== Contactin 2 (CNTN2) in Macaca fascicularis [A0A2K5WM05] ==

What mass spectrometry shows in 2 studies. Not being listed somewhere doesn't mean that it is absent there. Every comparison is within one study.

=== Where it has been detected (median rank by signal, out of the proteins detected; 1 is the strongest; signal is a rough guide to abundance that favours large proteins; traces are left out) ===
cerebral cortex; rank 620 of 5300 (1 study)
spinal cord; rank 680 of 5200 (1 study)

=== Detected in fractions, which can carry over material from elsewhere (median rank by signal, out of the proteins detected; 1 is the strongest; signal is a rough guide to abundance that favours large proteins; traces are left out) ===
cerebral cortex, synaptosomes; rank 830 of 7900 (1 study)